Title: Chlorocebus sabaeus LANCL2 – LanC like 2 [A0A0D9RU51]

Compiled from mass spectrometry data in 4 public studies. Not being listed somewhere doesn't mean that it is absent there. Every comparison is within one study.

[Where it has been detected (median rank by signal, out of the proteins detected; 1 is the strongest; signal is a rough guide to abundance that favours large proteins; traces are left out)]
- Vero E6 cells — rank 940 of 5100 (2 studies, 810 to 1100)
- Vero E6 cells (Chlorocebus sabaeus with Severe acute respiratory syndrome coronavirus 2) — rank 1100 of 4300 (3 studies, 820 to 1800)
- COS-7 cells — rank 2600 of 7900 (1 study)